Cricetulus griseus I79_002367 (Charged multivesicular body protein 6)

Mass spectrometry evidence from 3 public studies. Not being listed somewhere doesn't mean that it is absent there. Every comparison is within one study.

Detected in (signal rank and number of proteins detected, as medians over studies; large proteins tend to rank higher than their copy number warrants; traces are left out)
• CHO-K1GS cells  rank 2100 of 4700 (1 study)
• CHO-K1 cells  rank 2900 of 5000 (2 studies, 2800 to 3100)

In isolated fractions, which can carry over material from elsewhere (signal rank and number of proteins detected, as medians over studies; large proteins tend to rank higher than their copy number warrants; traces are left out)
• CHO cells, subcellular fractions pooled  rank 1300 of 4600 (1 study)